Rattus norvegicus Dclk2 (Serine/threonine-protein kinase DCLK2) [Q5MPA9]

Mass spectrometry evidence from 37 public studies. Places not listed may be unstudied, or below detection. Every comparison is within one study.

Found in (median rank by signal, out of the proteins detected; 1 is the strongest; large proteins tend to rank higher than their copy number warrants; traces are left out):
* cortical neurons: #520 of 4700 (1 study)
* frontal cortex: #690 of 5800 (2 studies, 530 to 840)
* lateral septum: #600 of 3800 (1 study)
* nucleus accumbens: #870 of 5900 (2 studies, 770 to 970)
* INS-1E cells: #1100 of 10000 (1 study)
* spinal cord: #1000 of 5500 (4 studies, 330 to 1900)
* cerebellar white matter: #1000 of 4900 (1 study)
* cerebellum molecular layer: #1100 of 5100 (1 study)
* neurointermediate lobe of pituitary: #1500 of 7400 (2 studies, 1100 to 1900)
* hippocampus: #1200 of 4400 (9 studies, middle half 1000 to 1300)
* medial prefrontal cortex: #1300 of 4500 (1 study)
* trigeminal ganglion: #1300 of 4800 (1 study)
* medial amygdala: #1400 of 4500 (1 study)
* brain: #1500 of 3300 (6 studies, 790 to 2000)
* oligodendrocyte precursor cells: #1500 of 3400 (1 study)
* neocortex: #1700 of 3300 (1 study)
* cerebral cortex: #2600 of 3900 (1 study)

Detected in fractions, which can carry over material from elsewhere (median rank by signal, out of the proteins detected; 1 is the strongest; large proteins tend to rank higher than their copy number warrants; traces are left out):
* INS-1E cells, membranes: #630 of 9300 (1 study)
* frontal cortex, synaptosomes: #630 of 6700 (1 study)
* cultured neurons, membranes: #520 of 2300 (1 study)
* INS-1E cells, nucleus: #1300 of 9300 (1 study)
* INS-1E cells, cytoplasm: #1500 of 6800 (1 study)

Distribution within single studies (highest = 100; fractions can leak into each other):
* fractions of INS-1E cells: membranes 100, nucleus 60, whole 50, cytoplasm 38

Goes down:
* NHE6 knockout vs wild type [hippocampus of 8.5-month-old male rats]: 1.4× (n=7)

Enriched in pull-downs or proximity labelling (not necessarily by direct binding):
* wild-type 14-3-3 pull-down vs K49E mutant 14-3-3 pull-down, both with vehicle [GST-14-3-3 epsilon pull-downs from cortical neuron lysate of embryonic rats]: 7.1× (n=3)
* TTBK2 pull-down vs GFP control [streptavidin pull-downs of biotinylated proteins from cultured rat cortical neurons expressing BioID2 fusions]: 4.1× (n=3)
* PAK1 immunoprecipitation vs control IgG immunoprecipitation [anti-PAK1 or control IgG immunoprecipitates from primary rat oligodendrocyte cultures]: quantified only in PAK1 IP (n=5)

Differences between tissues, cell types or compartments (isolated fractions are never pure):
* synaptic vesicle fraction vs synaptosome fraction [Rattus norvegicus brain]: 6.5× lower (n=3)
* cytoplasm vs total lysate [Rattus norvegicus INS-1E cells]: 1.7× lower (n=3)
* membrane fraction vs total lysate [Rattus norvegicus INS-1E cells]: 1.6× higher (n=3)